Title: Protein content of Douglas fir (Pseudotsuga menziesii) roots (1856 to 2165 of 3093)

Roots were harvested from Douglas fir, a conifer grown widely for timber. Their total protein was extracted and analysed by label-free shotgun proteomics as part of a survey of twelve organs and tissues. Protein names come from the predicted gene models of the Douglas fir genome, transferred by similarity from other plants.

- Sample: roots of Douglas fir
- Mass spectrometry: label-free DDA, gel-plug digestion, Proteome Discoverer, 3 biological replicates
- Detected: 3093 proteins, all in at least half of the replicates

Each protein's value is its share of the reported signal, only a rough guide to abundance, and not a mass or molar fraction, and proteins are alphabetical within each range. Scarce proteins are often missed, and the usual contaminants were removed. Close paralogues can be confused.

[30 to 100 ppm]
KRHB1_HUMAN; PSME_00000032-RA (probable GPI-anchored adhesin-like protein PGA55 isoform X2); PSME_00000094-RA (DNA replication licensing factor MCM2); PSME_00000130-RA (indole-3-glycerol phosphate synthase, chloroplastic-like); PSME_00000147-RA (aldo-keto reductase family 4 member C9); PSME_00000157-RA (UDP-glucuronate 4-epimerase 3); PSME_00000217-RA (rab family GTPase); PSME_00000323-RA; PSME_00000579-RA (clustered mitochondria protein isoform X1); PSME_00000589-RA (nuclear-pore anchor isoform X2); PSME_00000600-RA (COP9 signalosome complex subunit 6a); PSME_00000781-RA (DNA gyrase subunit A); PSME_00000783-RA (uroporphyrinogen decarboxylase); PSME_00000864-RA (glutathione S-transferase L3-like isoform X1); PSME_00000946-RA (4-hydroxy-3-methylbut-2-en-1-yl diphosphate synthase, chloroplastic); PSME_00001232-RA (GTP-binding nuclear protein Ran-A1-like); PSME_00001293-RA (protein FLX-like 2).
PSME_00001420-RA (tryptophan--tRNA ligase, cytoplasmic); PSME_00001460-RA (ATP-dependent Clp protease proteolytic subunit 3, chloroplastic); PSME_00001643-RA (prosaposin-like isoform X1); PSME_00001780-RA (high mobility group B protein 1-like); PSME_00001895-RA (protein notum homolog isoform X1); PSME_00001915-RA (thiol protease aleurain-like); PSME_00001964-RA (Desiccation-related protein PCC13-62); PSME_00002064-RA (small nuclear ribonucleoprotein Sm D1-like); PSME_00002092-RA (heat shock protein 83-like); PSME_00002109-RA (ribose-phosphate pyrophosphokinase 4 isoform X1); PSME_00002306-RA (protein GDAP2 homolog); PSME_00002360-RA (lactoylglutathione lyase); PSME_00002377-RA; PSME_00002410-RA (4-hydroxy-3-methylbut-2-enyl diphosphate reductase, chloroplastic-like); PSME_00002450-RA (heterogeneous nuclear ribonucleoprotein 1); PSME_00002451-RA (RNA polymerase II degradation factor 1-like isoform X3); PSME_00002673-RA (sister chromatid cohesion 1 protein 4).
PSME_00002763-RA (ras-related protein Rab7-like); PSME_00003032-RA (acyl-coenzyme A oxidase 3, peroxisomal-like isoform X1); PSME_00003124-RA (UDP-glucose:glycoprotein glucosyltransferase); PSME_00003330-RA (importin-5-like); PSME_00003809-RA (Maf protein-like protein); PSME_00004064-RA (UDP-D-xylose:L-fucose alpha-1,3-D-xylosyltransferase 2-like); PSME_00004120-RA (translocon-associated protein, beta subunit precursor, putative); PSME_00004227-RA (ferredoxin-dependent glutamate synthase, chloroplastic); PSME_00004498-RA (coatomer subunit beta'-1-like isoform X1); PSME_00004639-RA (glycoside hydrolase family 18 protein); PSME_00004919-RA (chaperone protein ClpB3, mitochondrial); PSME_00004982-RA (beta-glucosidase 24-like); PSME_00005274-RA (polyadenylate-binding protein-interacting protein 12-like); PSME_00005358-RA (40S ribosomal protein S24-1-like); PSME_00005378-RA (vacuolar protein sorting-associated protein 35B); PSME_00005427-RA (probable glycerophosphoryl diester phosphodiesterase 2); PSME_00005435-RA (single-stranded DNA-binding protein WHY1, chloroplastic-like isoform X2).
PSME_00005462-RA (leucine-rich repeat extensin-like protein 5); PSME_00005525-RA (transcription factor Pur-alpha 1-like isoform X1); PSME_00005934-RA (cysteine--tRNA ligase, cytoplasmic isoform X2); PSME_00006287-RA (deoxyhypusine synthase, putative); PSME_00006322-RA (imidazole glycerol phosphate synthase hisHF, chloroplastic isoform X1); PSME_00006693-RA (putative transferase CAF17 homolog, mitochondrial isoform X1); PSME_00006762-RA (short-chain dehydrogenase reductase 2a-like); PSME_00006860-RA (ubiquitin carboxyl-terminal hydrolase 13 isoform X1); PSME_00006951-RA (translational activator GCN1); PSME_00006965-RA (Actin-like ATPase superfamily protein isoform 1); PSME_00006978-RA (nucleolin); PSME_00007088-RA (probable phosphomevalonate kinase); PSME_00007511-RA (GDSL esterase/lipase At4g01130-like); PSME_00007699-RA (peroxidase 16-like); PSME_00007758-RA (subtilisin-like protease SBT5.3); PSME_00007768-RA (Alpha/beta-Hydrolases superfamily protein); PSME_00007812-RA (eukaryotic translation initiation factor 3 subunit C).
PSME_00007961-RA (anther-specific proline-rich protein APG-like); PSME_00007962-RA (glycerate dehydrogenase isoform X2); PSME_00008134-RA (not_annotated); PSME_00008217-RA (50S ribosomal protein L21); PSME_00008309-RA (fk506 binding protein, putative); PSME_00008345-RA (E3 ubiquitin-protein ligase RGLG2); PSME_00008384-RA (eukaryotic translation initiation factor 3 subunit M); PSME_00008845-RA (elongation factor 1-gamma 2-like); PSME_00009115-RA (heparanase-like protein 3 isoform X1); PSME_00009118-RA (embryonic protein DC-8 isoform X1); PSME_00009195-RA (farnesylcysteine lyase); PSME_00009567-RA (dynamin-related protein 3A); PSME_00010082-RA (tropinone reductase homolog At1g07440-like isoform X2); PSME_00010161-RA (kinesin-1); PSME_00010223-RA (tetraketide alpha-pyrone reductase 2-like); PSME_00010271-RA (laccase-12); PSME_00010312-RA (pyruvate dehydrogenase, putative).
PSME_00010361-RA (alpha-glucan water dikinase, chloroplastic-like); PSME_00010391-RA (Long-chain acyl-CoA synthetase 6); PSME_00010498-RA (glutathione S-transferase, amino-terminal domain protein); PSME_00010581-RA (nardilysin); PSME_00010583-RA (zinc-binding alcohol dehydrogenase domain-containing protein 2); PSME_00010871-RA (2,3-bisphosphoglycerate-independent phosphoglycerate mutase, putative); PSME_00011041-RA; PSME_00011197-RA (ras GTPase-activating protein-binding protein 1-like); PSME_00011204-RA (alcohol dehydrogenase 1-like); PSME_00011258-RA (actin-like isoform X1); PSME_00011424-RA (60S acidic ribosomal protein P1-like isoform X1); PSME_00011579-RA (50S ribosomal protein L5, chloroplastic); PSME_00011666-RA (Senescence/dehydration-associated protein-related isoform 3); PSME_00011762-RA (cation diffusion facilitator family transporter); PSME_00011871-RA (FAD synthase); PSME_00011872-RA (Fatty acid biosynthesis 1 isoform 1); PSME_00011927-RA (probable methyltransferase PMT9 isoform X1).
PSME_00011959-RA (ER membrane protein complex subunit 4); PSME_00011989-RA (histone deacetylase HDT2-like); PSME_00011997-RA (plastidial pyruvate kinase 2); PSME_00012047-RA (dicarboxylate transporter 1, chloroplastic-like); PSME_00012066-RA (dynamin-related protein 4C-like); PSME_00012184-RA (kinesin-13A); PSME_00012425-RA (ubiquitin fusion degradation protein 1 homolog isoform X2); PSME_00012578-RA (chorismate mutase 1, chloroplastic); PSME_00012649-RA (laccase-13); PSME_00012742-RA (probable methyltransferase PMT5 isoform X1); PSME_00013307-RA (translation initiation factor IF-2, chloroplastic-like); PSME_00013478-RA (SEC12-like protein 2); PSME_00013572-RA (BAG family molecular chaperone regulator 1); PSME_00013967-RA (aspartic proteinase-like protein 2 isoform X1); PSME_00014093-RA (alpha-galactosidase isoform X1); PSME_00014113-RA (WD-40 repeat-containing protein MSI1); PSME_00014323-RA (alpha-dioxygenase 1-like).
PSME_00014358-RA (beta-fructofuranosidase, insoluble isoenzyme CWINV1 isoform X1); PSME_00014376-RA (UDP-glycosyltransferase 86A2); PSME_00014533-RA (GDSL esterase/lipase At4g01130-like); PSME_00014907-RA (casein kinase I isoform delta-like); PSME_00015517-RA (small heat shock protein, chloroplastic-like); PSME_00015997-RA (transportin-1-like isoform X2); PSME_00016123-RA (IAA-amino acid hydrolase ILR1-like 6); PSME_00016393-RA (ribosome maturation protein SBDS); PSME_00016514-RA (DNA replication licensing factor MCM5); PSME_00016521-RA (electron transporter, putative); PSME_00016590-RA (pantothenate kinase 2 isoform X1); PSME_00016649-RA (LOW QUALITY PROTEIN: CO(2)-response secreted protease); PSME_00017062-RA; PSME_00017072-RA (proteasome subunit alpha type, putative); PSME_00017116-RA (lipase-like PAD4); PSME_00017171-RA (NAD(P)-linked oxidoreductase superfamily protein); PSME_00018088-RA (general transcription factor IIF subunit 2-like).
PSME_00018317-RA (protein TOC75-3, chloroplastic); PSME_00018556-RA ((DL)-glycerol-3-phosphatase 2 isoform X1); PSME_00019120-RA (BSD domain containing protein); PSME_00019246-RA (monodehydroascorbate reductase, chloroplastic isoform X1); PSME_00019371-RA (Gibberellin-regulated family protein, putative); PSME_00019374-RA (vacuolar protein sorting-associated protein VTA1 homolog); PSME_00019484-RA (putative eukaryotic translation initiation factor 5-2); PSME_00019619-RA (40S ribosomal protein S24-1); PSME_00019846-RA (endoribonuclease Dicer homolog 2a-like isoform X5); PSME_00019862-RA (vesicle-associated protein 4-1); PSME_00020082-RA (protein MTL1-like); PSME_00020175-RA (uninformative); PSME_00020498-RA (phospho-2-dehydro-3-deoxyheptonate aldolase 1, chloroplastic-like); PSME_00020622-RA (glutathione S-transferase omega-like 2 isoform X2); PSME_00020958-RA (actin-7-like); PSME_00021289-RA (phosphoenolpyruvate carboxylase 4); PSME_00021353-RA (probable apyrase 1).
PSME_00021393-RA; PSME_00021906-RA (D-2-hydroxyglutarate dehydrogenase, mitochondrial isoform X2); PSME_00022143-RA (nucleotide binding protein, putative); PSME_00022275-RA (2-oxoglutarate (2OG) and Fe(II)-dependent oxygenase superfamily protei); PSME_00022329-RA (omega-hydroxypalmitate O-feruloyl transferase); PSME_00022365-RA (dehydroascorbate reductase family protein); PSME_00022499-RA (methionine S-methyltransferase); PSME_00022570-RA (4-coumarate--CoA ligase-like 1); PSME_00022629-RA (beta-hexosaminidase 2); PSME_00022661-RA (ATP-dependent Clp protease proteolytic subunit 6, chloroplastic); PSME_00022708-RA (lysosomal Pro-X carboxypeptidase-like); PSME_00023444-RA (peptidase family protein); PSME_00023453-RA (probable protein phosphatase 2C 55); PSME_00023538-RA; PSME_00023630-RA (caffeoylshikimate esterase-like isoform X1); PSME_00023779-RA (probable phospholipid hydroperoxide glutathione peroxidase); PSME_00023917-RA (peroxidase 12-like).
PSME_00023918-RA (peroxidase 12-like); PSME_00023958-RA (homoserine kinase); PSME_00024968-RA (Hematological and neurological expressed 1-like protein); PSME_00025010-RA (leucine--tRNA ligase, cytoplasmic); PSME_00025034-RA (phosphoribosylamine--glycine ligase); PSME_00025045-RA (subtilisin-like protease isoform X2); PSME_00025078-RA (46 kDa FK506-binding nuclear protein-like); PSME_00025177-RA (adenine nucleotide transporter BT1, chloroplastic/mitochondrial); PSME_00025607-RA (calcium-transporting ATPase 4, endoplasmic reticulum-type); PSME_00025819-RA (dentin sialophosphoprotein-like isoform X3); PSME_00025844-RA (DNA repair protein reca, putative); PSME_00025895-RA (probable LRR receptor-like serine/threonine-protein kinase At5g59680); PSME_00025958-RA (sucrose-phosphatase 2-like); PSME_00026337-RA (protein IQ-DOMAIN 31-like); PSME_00026375-RA (protein disulfide oxidoreductase, putative); PSME_00026579-RA (S-adenosylmethionine synthase 5); PSME_00026704-RA (protein YLS2-like).
PSME_00026888-RA (bifunctional monothiol glutaredoxin-S16, chloroplastic); PSME_00026889-RA (heavy metal-associated isoprenylated plant protein 26-like); PSME_00026942-RA (pyruvate kinase isozyme A, chloroplastic); PSME_00026944-RA (zinc finger CCCH domain-containing protein 24); PSME_00027085-RA (double-stranded RNA-binding protein 1-like); PSME_00027244-RA (small heat shock protein, chloroplastic); PSME_00027808-RA (3-dehydroquinate synthase, chloroplastic-like); PSME_00027822-RA (ranBP2-type zinc finger protein At1g67325-like); PSME_00027843-RA (amidase 1-like isoform X1); PSME_00028437-RA (phytochrome-associated serine/threonine-protein phosphatase); PSME_00028525-RA (bifunctional protein FolD 4, chloroplastic isoform X1); PSME_00028583-RA (60S ribosomal protein L38); PSME_00028627-RA (probable xyloglucan endotransglucosylase/hydrolase protein B); PSME_00028685-RA (outer envelope pore protein 16-3, chloroplastic/mitochondrial); PSME_00028689-RA (TIP41-like protein isoform X1); PSME_00029376-RA (lipoxygenase 6, chloroplastic); PSME_00029621-RA (Actin 7 isoform 1).
PSME_00029681-RA (nifU-like N-terminal domain-containing protein); PSME_00029973-RA (scopoletin glucosyltransferase); PSME_00030153-RA (lysosomal beta glucosidase-like); PSME_00030437-RA (reticuline oxidase); PSME_00030720-RA (Chain A family protein); PSME_00031098-RA (cell division cycle protein 48 homolog); PSME_00031238-RA (alkaline/neutral invertase CINV2); PSME_00031251-RA (hypersensitive-induced response protein 1); PSME_00031582-RA (target of Myb protein 1); PSME_00031912-RA (bifunctional L-3-cyanoalanine synthase/cysteine synthase 2, mitochondrial isoform X1); PSME_00032528-RA (60S ribosomal protein L36-2-like); PSME_00032758-RA (glutathione reductase, chloroplastic); PSME_00032826-RA (nitrilase/nitrile hydratase NIT4A-like protein); PSME_00032843-RA (hexokinase-1-like); PSME_00032877-RA (probable aldo-keto reductase 1 isoform X2); PSME_00032882-RA (bifunctional riboflavin kinase/FMN phosphatase); PSME_00032975-RA (putative quinone-oxidoreductase homolog, chloroplastic).
PSME_00033805-RA (cyanidin-3-O-glucoside 2-O-glucuronosyltransferase); PSME_00033826-RA (allene oxide cyclase 2, chloroplastic-like); PSME_00033866-RA (Transmembrane nine 7 isoform 1); PSME_00033888-RA (TIM-barrel signal transduction protein isoform 2); PSME_00033948-RA (alpha,alpha-trehalose-phosphate synthase); PSME_00034021-RA (NECAP-like protein CG9132); PSME_00034024-RA (thiamine biosynthetic bifunctional enzyme TH1, chloroplastic isoform X2); PSME_00034116-RA (nodal modulator 3); PSME_00034584-RA (serine/threonine-protein phosphatase PP1 isoform X1); PSME_00034626-RA (probable methyltransferase PMT17 isoform X1); PSME_00034714-RA (DEAD-box ATP-dependent RNA helicase 2); PSME_00035104-RA (ferritin-3, chloroplastic); PSME_00035247-RA (mannose-6-phosphate isomerase 1-like); PSME_00035355-RA (multiple organellar RNA editing factor 2, chloroplastic-like); PSME_00035423-RA (GDSL esterase/lipase At2g23540); PSME_00035677-RA (aldehyde dehydrogenase family 2 member C4 isoform X2); PSME_00035785-RA (PHD finger protein ALFIN-LIKE 4).
PSME_00036875-RA (AP-1 complex subunit gamma-2); PSME_00037039-RA (zinc finger protein, putative); PSME_00037176-RA (peroxidase 12-like); PSME_00037374-RA (glucan endo-1,3-beta-glucosidase-like); PSME_00037400-RA (adenylosuccinate lyase-like); PSME_00037641-RA (expansin-A4); PSME_00038464-RA (ER membrane protein complex subunit 8/9 homolog); PSME_00038868-RA (beta-ureidopropionase); PSME_00038982-RA (pyrophosphate-energized vacuolar membrane proton pump-like); PSME_00039380-RA (protein HOTHEAD-like isoform X1); PSME_00039587-RA (ALG-2 interacting protein X); PSME_00039717-RA (conserved oligomeric Golgi complex subunit 5); PSME_00039738-RA (cytochrome P450 CYP736A12-like); PSME_00039780-RA (1-aminocyclopropane-1-carboxylate oxidase 5-like); PSME_00040080-RA (protein ELC-like); PSME_00040139-RA (SEC12-like protein 1); PSME_00040312-RA (40S ribosomal protein S3-3-like).
PSME_00040379-RA (leucine-rich repeat receptor-like serine/threonine-protein kinase BAM1); PSME_00040697-RA (LOW QUALITY PROTEIN: probable phosphomutase PMU1); PSME_00040714-RA; PSME_00041607-RA (Uncharacterized protein TCM_039969); PSME_00041897-RA (Bifunctional aspartokinase/homoserine dehydrogenase); PSME_00042061-RA (NAD-dependent malic enzyme 62 kDa isoform, mitochondrial); PSME_00042086-RA (proton pump-interactor 1); PSME_00042139-RA (Uncharacterized protein isoform 1); PSME_00042215-RA (40S ribosomal protein S6-like isoform X2); PSME_00042490-RA (Mechanosensitive ion channel protein isoform 3); PSME_00042848-RA (putative 3,4-dihydroxy-2-butanone kinase); PSME_00043094-RA (galactose oxidase-like); PSME_00043197-RA (ras-related protein RABA5c-like); PSME_00043294-RA (20 kDa chaperonin, chloroplastic); PSME_00043776-RA (heme-binding protein 2); PSME_00043924-RA (NAP1-related protein 2-like isoform X2); PSME_00044121-RA (feruloyl CoA ortho-hydroxylase 2-like).
PSME_00044511-RA (UBP1-associated protein 2C); PSME_00044558-RA (chromo domain-containing protein LHP1); PSME_00044683-RA (ran-binding protein 10-like isoform X2); PSME_00045047-RA (protein YLS2-like); PSME_00045612-RA (ABC transporter F family member 4-like); PSME_00045666-RA (primary amine oxidase-like); PSME_00046428-RA (cinnamoyl-CoA reductase 1); PSME_00046440-RA (RNA polymerase II transcriptional coactivator KIWI); PSME_00046562-RA (5-oxoprolinase); PSME_00046769-RA (urease); PSME_00047154-RA (not_annotated); PSME_00047572-RA (caleosin isoform X1); PSME_00047648-RA (LOW QUALITY PROTEIN: GDSL esterase/lipase At4g01130); PSME_00048240-RA (cytochrome P450 71A1-like); PSME_00048684-RA (Phosphatase yidA, putative); PSME_00048785-RA (WW domain-containing protein C11B10.08 isoform X3); PSME_00049267-RA (allene oxide synthase, chloroplastic-like).
PSME_00050167-RA (cytochrome B5 isoform D); PSME_00050511-RA (eukaryotic translation initiation factor 3 subunit C); PSME_00050554-RA (wall-associated receptor kinase-like 10); PSME_00050767-RA; PSME_00050779-RA (protein SUPPRESSOR OF GENE SILENCING 3-like); PSME_00051057-RA (albumin-2 protein); PSME_00051235-RA (2-methyl-6-phytyl-1,4-hydroquinone methyltransferase, chloroplastic-like); PSME_00051263-RA (homogentisate 1,2-dioxygenase); PSME_00051512-RA (coatomer subunit alpha-1); PSME_00052586-RA (probable aldo-keto reductase 1); PSME_00053053-RA ((RS)-norcoclaurine 6-O-methyltransferase); PSME_00053272-RA (DNA-binding family protein); PSME_00054409-RA (Eukaryotic aspartyl protease family protein, putative isoform 4, partial); PSME_00054486-RA (glutathione S-transferase U17); PSME_00055364-RA (DUF1262 family protein); PSME_00056531-RA (probable acetyltransferase NATA1-like); PSME_00056534-RA (aspartic proteinase nepenthesin-2-like).
PSME_00056584-RA (ataxin-3 homolog isoform X2); PSME_00056615-RA (arogenate dehydratase/prephenate dehydratase 6, chloroplastic-like); PSME_00056724-RA (scopoletin glucosyltransferase-like); PSME_00056852-RA (trafficking protein particle complex subunit 12).